Gossypium hirsutum LOC107928243 (40S ribosomal protein S19-3)

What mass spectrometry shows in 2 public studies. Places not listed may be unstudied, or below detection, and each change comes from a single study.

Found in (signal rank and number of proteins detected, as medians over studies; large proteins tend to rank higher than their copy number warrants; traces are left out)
- pollen, uninucleate microspore stage — rank 180 of 4400 (1 study)
- leaf — rank 180 of 3000 (1 study)
- pollen, binucleate microspore stage — rank 260 of 4500 (1 study)
- anther — rank 230 of 3100 (1 study)
- mature pollen — rank 310 of 4400 (1 study)
- pollen — rank 500 of 810 (1 study)